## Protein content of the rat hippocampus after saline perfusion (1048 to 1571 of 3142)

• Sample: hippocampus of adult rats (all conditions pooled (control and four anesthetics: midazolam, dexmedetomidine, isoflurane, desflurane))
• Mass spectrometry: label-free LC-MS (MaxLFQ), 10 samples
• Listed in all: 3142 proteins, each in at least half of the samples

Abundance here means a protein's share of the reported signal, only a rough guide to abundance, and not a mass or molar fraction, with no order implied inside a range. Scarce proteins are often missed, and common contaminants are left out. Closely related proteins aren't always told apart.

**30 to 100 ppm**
gene	name
A0A0G2JTW1	
A0A0G2K8Q8	
Abca8a	ATP-binding cassette, subfamily A (ABC1), member 8a
Abcc3	ATP-binding cassette sub-family C member 3
Abhd12	Lysophosphatidylserine lipase ABHD12
Ablim2	Actin-binding LIM protein 2
Acaa1a/Acaa1b	3-ketoacyl-CoA thiolase A, peroxisomal
Acadvl	Very long-chain specific acyl-CoA dehydrogenase, mitochondrial
Acsl1	Long-chain-fatty-acid--CoA ligase 1
Actn2	Actinin alpha 2
Actr10	Actin-related protein 10
Acyp2	Acylphosphatase-2
Adcy9	Adenylate cyclase type 9
Adgrl1	Adhesion G protein-coupled receptor L1
Adk	Adenosine kinase
Adsl	Adenylosuccinate lyase
Adss	Adenylosuccinate synthetase isozyme 2
Agap2	Arf-GAP with GTPase, ANK repeat and PH domain-containing protein 2
Agap3	ArfGAP with GTPase domain, ankyrin repeat and PH domain 3
Agk	Acylglycerol kinase, mitochondrial
Agt	Angiotensinogen
Ahcyl2	Adenosylhomocysteinase
Aifm1	Apoptosis-inducing factor 1, mitochondrial
Akap5	A-kinase anchor protein 5
Aldh3a2	Aldehyde dehydrogenase family 3 member A2
Aldh4a1	Delta-1-pyrroline-5-carboxylate dehydrogenase, mitochondrial
Ampd2	AMP deaminase 2
Ampd3	AMP deaminase 3
Ank1	Ankyrin 1
Anks1b	Ankyrin repeat and sterile alpha motif domain-containing protein 1B
Anxa2	Annexin A2
Anxa4	Annexin A4
Anxa7	Annexin
Ap1m1	AP-1 complex subunit mu-1
Apeh	Acylamino-acid-releasing enzyme
Apex1	DNA repair nuclease/redox regulator APEX1
Apod	Apolipoprotein D
App	Amyloid-beta precursor protein
Appl1	Adaptor protein, phosphotyrosine interacting with PH domain and leucine zipper 1
Aprt	Adenine phosphoribosyltransferase
Arfgap1	ADP-ribosylation factor GTPase-activating protein 1
Arhgap44	Rho GTPase-activating protein 44
Arhgef2	Rho guanine nucleotide exchange factor 2
Arhgef7	Rho guanine nucleotide exchange factor 7
Arl3	ADP-ribosylation factor-like protein 3
Arl6ip5	PRA1 family protein 3
Arpc5	Actin-related protein 2/3 complex subunit 5
Arrb1	Beta-arrestin-1
Asah1	Acid ceramidase
Ass1	Argininosuccinate synthase
Atad1	Outer mitochondrial transmembrane helix translocase
Atad3a	ATPase family AAA domain-containing protein 3A
Atox1	Copper transport protein ATOX1
Atp5mpl	ATP synthase subunit ATP5MPL, mitochondrial
Atxn10	Ataxin-10
Banf1	Barrier-to-autointegration factor
Bcap31	
Bcs1l	
Bdh1	D-beta-hydroxybutyrate dehydrogenase, mitochondrial
Blvra	Biliverdin reductase A
Bola2	BolA-like protein 2
Brk1	Protein BRICK1
Brsk1	Serine/threonine-protein kinase BRSK1
Btf3l4	Transcription factor BTF3
C2cd2l	RCG58016
Cacna2d2	Voltage-dependent calcium channel subunit alpha-2/delta-2
Cacnb4	Voltage-dependent L-type calcium channel subunit beta-4
Cacybp	Calcyclin-binding protein
Camk1d	calcium/calmodulin-dependent protein kinase
Camk4	Calcium/calmodulin-dependent protein kinase type IV
Camkk1	Calcium/calmodulin-dependent protein kinase kinase 1
Cars1	Cysteine--tRNA ligase, cytoplasmic
Ccdc136	Coiled-coil domain containing 136
Ccny	Cyclin Y
Cd200	OX-2 membrane glycoprotein
Cd82	CD82 antigen
Cd99l2	CD99 antigen-like protein 2
Cdc42bpa	Serine/threonine-protein kinase MRCK alpha
Cdh2	Cadherin-2
Cdk5	Cyclin-dependent kinase 5
Cep170b	Centrosomal protein 170B
Chchd6	MICOS complex subunit Mic25
Chl1	Neural cell adhesion molecule L1-like protein
Chmp4b	Charged multivesicular body protein 4B
Chordc1	Cysteine and histidine-rich domain-containing protein 1
Cisd2	CDGSH iron sulfur domain 2
Clu	Clusterin
Cnn3	Calponin-3
Comt	Catechol O-methyltransferase
Comtd1	Catechol-O-methyltransferase domain containing 1
Copa	Coatomer subunit alpha
Copb1	Coatomer subunit beta
Cops5	COP9 signalosome complex subunit 5
Cops6	COP9 signalosome complex subunit 6
Coro2b	Coronin
Cox7a2l	Cytochrome c oxidase subunit 7A2-like, mitochondrial
Cpm	
Crk	Adapter molecule crk
Csnk2a2	Casein kinase II subunit alpha
Cul1	Cullin-1
Cul2	Cullin 2
Cul3	Cullin-3
Cul5	Cullin-5
Cyb5r1	NADH-cytochrome b5 reductase 1
Cyp46a1	Cyp46a1 protein
Dars1	Aspartate--tRNA ligase, cytoplasmic
Dbt	Dihydrolipoamide acetyltransferase component of pyruvate dehydrogenase complex
Dctn3	Dynactin 3-like 1
Dctn4	Dynactin subunit 4
Ddost	Dolichyl-diphosphooligosaccharide--protein glycosyltransferase 48 kDa subunit
Ddx6	Probable ATP-dependent RNA helicase DDX6
Decr1	2,4-dienoyl-CoA reductase [(3E)-enoyl-CoA-producing], mitochondrial
Dip2b	Disco-interacting protein 2 homolog B
Dlg3	Disks large homolog 3
Dmtn	Dematin actin binding protein
Dpp10	Inactive dipeptidyl peptidase 10
Dst	Dystonin
Dtd1	D-tyrosyl-tRNA(Tyr) deacylase
Dync1i2	Cytoplasmic dynein 1 intermediate chain 2
Ech1	Delta(3,5)-Delta(2,4)-dienoyl-CoA isomerase, mitochondrial
Eci1	Enoyl-CoA delta isomerase 1, mitochondrial
Eci2	Enoyl-CoA delta isomerase 2
Ehd1	EH domain-containing protein 1
Eif2s1	Eukaryotic translation initiation factor 2 subunit 1
Eif2s3/Eif2s3y	Eukaryotic translation initiation factor 2 subunit 3, X-linked
Eif3a	Eukaryotic translation initiation factor 3 subunit A
Eif3b	Eukaryotic translation initiation factor 3 subunit B
Eif3j	Eukaryotic translation initiation factor 3 subunit J
Eif4a1	RNA helicase
Eif4b	Eukaryotic translation initiation factor 4B
Eif4g1	Eukaryotic translation initiation factor 4 gamma 1
Eif4g3	Eukaryotic translation initiation factor 4 gamma, 3
Eif5	Eukaryotic translation initiation factor 5
Elavl4	ELAV-like protein 4
Eloc	Elongin-C
Elp1	Elongator complex protein 1
Eml1	Echinoderm microtubule-associated protein-like 1
Eml2	Echinoderm microtubule-associated protein-like 2
Endod1	Endonuclease domain containing 1
Ensa	Alpha-endosulfine
Epdr1	Mammalian ependymin-related protein 1
Erp44	
Esyt1	Extended synaptotagmin-1
Ethe1	
Etl4	Enhancer trap locus 4
Exoc3	Exocyst complex component 3
Exoc8	Exocyst complex component 8
Faf2	FAS-associated factor 2
Fahd1	Oxaloacetate tautomerase FAHD1, mitochondrial
Fam162a	Protein FAM162A
Fam49a	
Farp1	FERM, ARHGEF and pleckstrin domain-containing protein 1
Fbxl16	F-box/LRR-repeat protein 16
Fermt2	Fermitin family homolog 2 (Drosophila)
Fis1	Mitochondrial fission 1 protein
Fkbp2	Peptidyl-prolyl cis-trans isomerase
Fkbp3	Peptidyl-prolyl cis-trans isomerase
Flna	
Flot2	Flotillin-2
Fmnl2	Formin-like 2
Fnbp1	Formin-binding protein 1
Fsd1	Fibronectin type III and SPRY domain-containing protein 1
G3bp2	Ras GTPase-activating protein-binding protein 2
Gaa	Lysosomal alpha-glucosidase
Gabarapl2	Gamma-aminobutyric acid receptor-associated protein-like 2
Gabbr2	Gamma-aminobutyric acid type B receptor subunit 2
Gabra1	Gamma-aminobutyric acid receptor subunit alpha-1
Gabrb2	Gamma-aminobutyric acid receptor subunit beta-2
Gart	Trifunctional purine biosynthetic protein adenosine-3
Gclc	Glutamate--cysteine ligase catalytic subunit
Gcsh	Glycine cleavage system H protein, mitochondrial
Glrx3	Glutaredoxin-3
Gmps	GMP synthase [glutamine-hydrolyzing]
Gna11	Guanine nucleotide-binding protein subunit alpha-11
Gna13	Guanine nucleotide-binding protein subunit alpha-13
Gng4	Guanine nucleotide-binding protein subunit gamma
Golga3	Golgin A3
Gpc1	Glypican-1
Gpr37l1	G-protein coupled receptor 37-like 1
Gps1	COP9 signalosome complex subunit 1
Gpx1	Glutathione peroxidase 1
Gpx4	Phospholipid hydroperoxide glutathione peroxidase
Grhpr	Glyoxylate reductase/hydroxypyruvate reductase
Grin1	Glutamate receptor ionotropic, NMDA 1
Grin2b	Glutamate receptor ionotropic, NMDA 2B
Gripap1	GRIP1-associated protein 1
Grm3	Metabotropic glutamate receptor 3
Grn	Progranulin
Gsk3b	Glycogen synthase kinase-3 beta
Gspt1	G1 to S phase transition 1
Gsr	glutathione-disulfide reductase
Gsta4	Glutathione S-transferase alpha-4
Gstt2	Glutathione S-transferase theta-2
Gucy1b1	Guanylate cyclase soluble subunit beta-1
H2az1	Histone H2A.Z
Hadh	Hydroxyacyl-coenzyme A dehydrogenase, mitochondrial
Hars1	Histidine--tRNA ligase, cytoplasmic
Hcn2	Potassium/sodium hyperpolarization-activated cyclic nucleotide-gated channel 2
Hdgf	Hepatoma-derived growth factor
Hdgfl3	Hepatoma-derived growth factor-related protein 3
Hdhd2	Haloacid dehalogenase-like hydrolase domain-containing protein 2
Hdlbp	Vigilin
Hibch	3-hydroxyisobutyryl-CoA hydrolase, mitochondrial
Hint2	Histidine triad nucleotide binding protein 2
Hnrnpab	Heterogeneous nuclear ribonucleoprotein A/B
Hnrnpc	Heterogeneous nuclear ribonucleoprotein C
Hnrnpdl	Heterogeneous nuclear ribonucleoprotein D-like
Hnrnph2	Heterogeneous nuclear ribonucleoprotein H2
Hnrnpul1	Heterogeneous nuclear ribonucleoprotein U-like 1
Hnrnpul2	Heterogeneous nuclear ribonucleoprotein U-like 2
Hp1bp3	Heterochromatin protein 1-binding protein 3
Hsbp1	Heat shock factor-binding protein 1
Hsd17b12	Very-long-chain 3-oxoacyl-CoA reductase
Hsdl2	Hydroxysteroid dehydrogenase-like protein 2
Htt	Huntingtin
Huwe1	HECT, UBA and WWE domain containing E3 ubiquitin protein ligase 1
Iah1	Isoamyl acetate-hydrolyzing esterase 1 homolog
Iars1	Isoleucine--tRNA ligase, cytoplasmic
Ilf2	Interleukin enhancer-binding factor 2
Inpp4a	Inositol polyphosphate-4-phosphatase type I A
Irgq	
Isoc1	Isochorismatase domain-containing protein 1
Jam3	Junctional adhesion molecule C
Jpt1	Jupiter microtubule associated homolog 1
Kars1	Lysine--tRNA ligase
Kbtbd11	Kelch repeat and BTB domain containing 11
Khsrp	Far upstream element-binding protein 2
Kif5b	Kinesin-1 heavy chain
Klc2	Kinesin light chain
Kras	GTPase KRas
Kyat1	Kynurenine--oxoglutarate transaminase 1
Kyat3	Kynurenine--oxoglutarate transaminase 3
Lars1	Leucine--tRNA ligase, cytoplasmic
Lhpp	Phospholysine phosphohistidine inorganic pyrophosphate phosphatase
Lin7a	Protein lin-7 homolog A
Lin7c	Protein lin-7 homolog C
Lingo1	
Llgl1	Lethal(2) giant larvae protein homolog 1
Lmnb2	Lamin B2
LOC100361144	
Lrrc7	Leucine-rich repeat-containing protein 7
Lxn	Latexin
Madd	MAP kinase-activating death domain protein
Mapk10	Mitogen-activated protein kinase 10
Mapk8ip3	C-Jun-amino-terminal kinase-interacting protein 3
Mapre1	Microtubule-associated protein RP/EB family member 1
Mark2	Serine/threonine-protein kinase MARK2
Mars1	Methionine--tRNA ligase, cytoplasmic
Mat2a	S-adenosylmethionine synthase isoform type-2
Mat2b	Methionine adenosyltransferase 2 subunit beta
Mcu	Calcium uniporter protein
Me2	Malic enzyme
Mff	Mitochondrial fission factor
Mfn2	Mitofusin-2
Mgll	Monoglyceride lipase
Micos10	MICOS complex subunit Mic10
Mmut	Methylmalonyl-CoA mutase, mitochondrial
Mpc2	Mitochondrial pyruvate carrier 2
Mpi	Mannose-6-phosphate isomerase
Mpst	3-mercaptopyruvate sulfurtransferase
Mri1	Methylthioribose-1-phosphate isomerase
Mrps36	
Msn	Moesin
Mt-cyb	Cytochrome b
Mtarc2	Mitochondrial amidoxime reducing component 2
Mtch1	Mitochondrial carrier homolog 1
Mtcl3	MTCL family member 3
Myef2	Myelin expression factor 2
Myh14	Myosin heavy chain 14
Naca	Nascent polypeptide associated complex subunit alpha
Nampt	Nicotinamide phosphoribosyltransferase
Nans	N-acetylneuraminate-9-phosphate synthase
Nap1l1	Nucleosome assembly protein 1-like 1
Naxd	ATP-dependent (S)-NAD(P)H-hydrate dehydratase
Nckipsd	NCK interacting protein with SH3 domain
Ncs1	Neuronal calcium sensor 1
Ndufa11	NADH dehydrogenase [ubiquinone] 1 alpha subcomplex subunit 11
Ndufa3	NADH dehydrogenase [ubiquinone] 1 alpha subcomplex subunit 3
Ndufb1	NADH dehydrogenase [ubiquinone] 1 beta subcomplex subunit 1
Ndufb6	
Ndufv3	NADH:ubiquinone oxidoreductase subunit V3
Nebl	Nebulette
Necab2	N-terminal EF-hand calcium-binding protein 2
Nf1	Neurofibromin
Nfs1	Cysteine desulfurase
Ngef	Ephexin-1
Nherf1	Na(+)/H(+) exchange regulatory cofactor NHE-RF1
Nit1	Deaminated glutathione amidase
Nit2	Omega-amidase NIT2
Nlgn3	Neuroligin-3
Nono	Non-POU domain-containing octamer-binding protein
Nos1	Nitric oxide synthase 1
Nptx1	Neuronal pentraxin-1
Nptxr	Neuronal pentraxin receptor
Nrxn3	Neurexin-3
Nt5dc3	5'-nucleotidase domain containing 3
Nucb1	Nucleobindin-1
Nudt2	Bis(5'-nucleosyl)-tetraphosphatase [asymmetrical]
Nudt3	Diphosphoinositol polyphosphate phosphohydrolase 1
Ociad1	OCIA domain-containing protein 1
Oga	Protein O-GlcNAcase
Opalin	Opalin
Osbpl1a	Oxysterol-binding protein-related protein 1
Pa2g4	Proliferation-associated protein 2G4
Pacsin2	Protein kinase C and casein kinase substrate in neurons 2 protein
Pafah1b3	Platelet-activating factor acetylhydrolase IB subunit alpha1
Paics	Bifunctional phosphoribosylaminoimidazole carboxylase/phosphoribosylaminoimidazole succinocarboxamide synthetase
Pak2	Serine/threonine-protein kinase PAK 2
Palm2	
Pals2	Protein associated with LIN7 2, MAGUK p55 family member
Pcca	Propionyl-CoA carboxylase alpha chain, mitochondrial
Pccb	
Pdcd5	Programmed cell death protein 5
Pde10a	cAMP and cAMP-inhibited cGMP 3',5'-cyclic phosphodiesterase 10A
Pdk2	[Pyruvate dehydrogenase (acetyl-transferring)] kinase isozyme 2, mitochondrial
Pdk3	
Pdlim5	PDZ and LIM domain protein 5
Pepd	Xaa-Pro dipeptidase
Pfdn5	Prefoldin subunit 5
Pfdn6	Prefoldin subunit 6
Pgls	6-phosphogluconolactonase
Phactr1	Phosphatase and actin regulator 1
Phpt1	
Picalm	Phosphatidylinositol-binding clathrin assembly protein
Pip4k2a	Phosphatidylinositol 5-phosphate 4-kinase type-2 alpha
Pip4k2b	Phosphatidylinositol 5-phosphate 4-kinase type-2 beta
Pitpnm1	Membrane-associated phosphatidylinositol transfer protein 1
Plcl1	Inactive phospholipase C-like protein 1
Plcxd3	Phosphatidylinositol-specific phospholipase C, X domain containing 3
Pllp	Plasmolipin
Plpbp	Pyridoxal phosphate homeostasis protein
Plpp3	Phospholipid phosphatase 3
Pnpo	Pyridoxine-5'-phosphate oxidase
Ppm1a	Protein phosphatase 1A
Ppm1f	Protein phosphatase 1F
Ppm1h	Protein phosphatase 1H
Ppp1r2	Protein phosphatase inhibitor 2
Ppp1r9a	Neurabin-1
Ppp1r9b	Neurabin-2
Ppp2r5e	Serine/threonine-protein phosphatase 2A 56 kDa regulatory subunit
Prkaca	cAMP-dependent protein kinase catalytic subunit alpha
Prkca	Protein kinase C alpha type
Prkcd	Protein kinase C delta type
Prmt5	Protein arginine N-methyltransferase 5
Prph	Peripherin
Prxl2a	Peroxiredoxin-like 2A
Psip1	PC4 and SFRS1-interacting protein
Psmb2	Proteasome subunit beta type-2
Psmb4	Proteasome subunit beta type-4
Psmb6	Proteasome subunit beta type-6
Psmb7	Proteasome subunit beta type-7
Psmc1	26S proteasome regulatory subunit 4
Psmd12	26S proteasome non-ATPase regulatory subunit 12
Psmd4	
Psmd6	26S proteasome non-ATPase regulatory subunit 6
Psme1	Proteasome activator complex subunit 1
Ptk2b	Protein-tyrosine kinase 2-beta
Ptma	Prothymosin alpha
Ptpra	Receptor-type tyrosine-protein phosphatase
Ptprn2	Receptor-type tyrosine-protein phosphatase N2
Ptprs	Receptor-type tyrosine-protein phosphatase S
Purb	Transcriptional regulator protein Pur-beta
Rab21	Ras-related protein Rab-21
Rab35	Ras-related protein Rab-35
Rab3b	Ras-related protein Rab-3B
Rab3gap2	Rab3 GTPase-activating protein non-catalytic subunit
Rab5a	Ras-related protein Rab-5A
Rab5b	small monomeric GTPase
Rab6b	Ras-related protein Rab-6B
Rabep1	Rab GTPase-binding effector protein 1
Rabggta	Geranylgeranyl transferase type-2 subunit alpha
Rabl6	RAB, member RAS oncogene family-like 6
Ranbp6	Ran-binding protein 6
Rangap1	RAN GTPase activating protein 1
Rap1a	Ras-related protein Rap-1A
Rapgef2	Rap guanine nucleotide exchange factor 2
Rars1	Arginine--tRNA ligase, cytoplasmic
Rbmxrtl/Rbmxl1	RNA-binding motif protein, X chromosome retrogene-like
Rdx	Radixin
Rhot1	Mitochondrial Rho GTPase
Rims1	Regulating synaptic membrane exocytosis protein 1
Rnf17	Ring finger protein 17
Rpl11	Large ribosomal subunit protein uL5
Rpl12	Large ribosomal subunit protein uL11
Rpl13	Large ribosomal subunit protein eL13
Rpl14	Large ribosomal subunit protein eL14
Rpl15	Large ribosomal subunit protein eL15
Rpl17	Large ribosomal subunit protein uL22
Rpl18	Large ribosomal subunit protein eL18
Rpl19	Large ribosomal subunit protein eL19
Rpl21	Large ribosomal subunit protein eL21
Rpl22	Large ribosomal subunit protein eL22
Rpl23	Large ribosomal subunit protein uL14
Rpl23a	Large ribosomal subunit protein uL23
Rpl24	Large ribosomal subunit protein eL24
Rpl27	Large ribosomal subunit protein eL27
Rpl28	Large ribosomal subunit protein eL28
Rpl6	Large ribosomal subunit protein eL6
Rpl8	Large ribosomal subunit protein uL2
Rpl9	Large ribosomal subunit protein uL6
Rplp1	Large ribosomal subunit protein P1
Rpn2	Dolichyl-diphosphooligosaccharide--protein glycosyltransferase subunit 2
Rps11	Small ribosomal subunit protein uS17
Rps14	Small ribosomal subunit protein uS11
Rps15a	Small ribosomal subunit protein uS8
Rps16	Small ribosomal subunit protein uS9
Rps17	Small ribosomal subunit protein eS17
Rps20	Small ribosomal subunit protein uS10
Rps25	Small ribosomal subunit protein eS25
Rps5	Small ribosomal subunit protein uS7
Rps6	Small ribosomal subunit protein eS6
Rps6ka2	Ribosomal protein S6 kinase
Rrbp1	Ribosome-binding protein 1
Rtraf	RNA transcription, translation and transport factor protein
Ruvbl1	RuvB-like 1
Ryr2	Ryanodine receptor 2
S100a13	
S100a16	
Sar1a	small monomeric GTPase
Scai	Protein SCAI
Scg5	Neuroendocrine protein 7B2
Scn2b	Sodium channel regulatory subunit beta-2
Sdhc	Succinate dehydrogenase cytochrome b560 subunit, mitochondrial
Sec13	Protein SEC13 homolog
Sec22b	Vesicle-trafficking protein SEC22b
Sec23a	Protein transport protein SEC23
Serbp1	SERPINE1 mRNA-binding protein 1
Sh3bgrl	SH3 domain-binding glutamic acid-rich-like protein
Sh3bgrl2	SH3 domain-binding glutamic acid-rich-like protein
Sh3gl1	Endophilin-A2
Sh3gl3	Endophilin-A3
Sik3	Serine/threonine-protein kinase SIK3
Sirt5	NAD-dependent protein deacylase sirtuin-5, mitochondrial
Slc1a4	Amino acid transporter
Slc24a2	Sodium/potassium/calcium exchanger 2
Slc25a1	Tricarboxylate transport protein, mitochondrial
Slc25a10	Mitochondrial dicarboxylate carrier
Slc25a13	Electrogenic aspartate/glutamate antiporter SLC25A13, mitochondrial
Slc44a2	Choline transporter-like protein 2
Slc6a9	Sodium- and chloride-dependent glycine transporter 1
Slc9a1	Sodium/hydrogen exchanger 1
Sncg	Gamma-synuclein
Snph	Syntaphilin
Snrpd3	Small nuclear ribonucleoprotein Sm D3
Snx1	Sorting nexin-1
Snx12	Sorting nexin 12
Snx2	Sorting nexin-2
Snx27	Sorting nexin-27
Snx3	Sorting nexin-3
Snx4	Sorting nexin 4
Snx5	Sorting nexin-5
Sparcl1	SPARC-like protein 1
Sptb	Spectrin beta chain
Srgap3	SLIT-ROBO Rho GTPase-activating protein 3
Srsf1	Serine/arginine-rich splicing factor 1
Srsf3	Serine/arginine-rich splicing factor 3
Srsf7	Serine/arginine-rich splicing factor 7
Stam	Signal transducing adaptor molecule
Stk39	STE20/SPS1-related proline-alanine-rich protein kinase
Stmn2	Stathmin-2
Stoml2	Stomatin-like protein 2, mitochondrial
Strap	Serine-threonine kinase receptor-associated protein
Strn	Striatin
Stub1	E3 ubiquitin-protein ligase CHIP
Stxbp5	Syntaxin-binding protein 5
Sub1	Activated RNA polymerase II transcriptional coactivator p15
Suclg2	Succinyl-CoA ligase subunit beta
Syn3	Synapsin-3
Syncrip	Heterogeneous nuclear ribonucleoprotein Q
Synpr	Synaptoporin
Sypl1	
Tacc2	Transforming, acidic coiled-coil containing protein 2
Tardbp	
Tars1	Threonine--tRNA ligase 1, cytoplasmic
Tbc1d10b	TBC1 domain family, member 10b
Tbcb	Tubulin-folding cofactor B
Tecr	Very-long-chain enoyl-CoA reductase
Tfg	TRK-fused gene protein
Th	Tyrosine 3-monooxygenase
Timm10	Mitochondrial import inner membrane translocase subunit Tim10
Timm13	Mitochondrial import inner membrane translocase subunit Tim13
Timm8a	Mitochondrial import inner membrane translocase subunit Tim8 A
Timm9	Mitochondrial import inner membrane translocase subunit Tim9
Tiprl	TIP41-like protein
Tjp1	Tight junction protein ZO-1
Tjp2	Tight junction protein 2
Tln1	Talin 1
Tmpo	Lamina-associated polypeptide 2, isoform beta
Tmt1a	Thiol methyltransferase 1A
Tmx1	Thioredoxin-related transmembrane protein 1
Tmx3	Protein disulfide-isomerase TMX3
Tnpo2	Transportin 2
Tollip	Toll-interacting protein
Tomm34	Mitochondrial import receptor subunit TOM34
Tomm40	Mitochondrial import receptor subunit TOM40 homolog
Tpd52	Tumor protein D52
Tpd52l2	Tumor protein D54
Tpm4	Tropomyosin alpha-4 chain
Trim28	Transcription intermediary factor 1-beta
Trim3	Tripartite motif-containing protein 3
Trio	Triple functional domain protein
Tsfm	Elongation factor Ts, mitochondrial
Tsn	Translin
Twf2	Twinfilin actin-binding protein 2
Uba5	Ubiquitin-like modifier-activating enzyme 5
Uba6	Ubiquitin-like modifier-activating enzyme 6
Ube2d3	Ubiquitin-conjugating enzyme E2 D3
Ube2k	Ubiquitin-conjugating enzyme E2K
Ube2m	
Ubqln1	Ubiquilin 1
Ubr4	E3 ubiquitin-protein ligase UBR4
Uggt1	UDP-glucose:glycoprotein glucosyltransferase 1
Unc13a	Protein unc-13 homolog A
Uso1	General vesicular transport factor p115
Usp7	Ubiquitin carboxyl-terminal hydrolase 7
Vgf	Neurosecretory protein VGF
Vps45	Vacuolar protein sorting-associated protein 45
Vps4a	Vacuolar protein sorting-associated protein 4A
Vta1	Vesicle trafficking 1
Wbp2	WW domain-binding protein 2
Wdr47	WD repeat domain 47
Wfs1	Wolframin ER transmembrane glycoprotein
Xpo7	Exportin 7
Zwint	Outer kinetochore KNL1 complex subunit ZWINT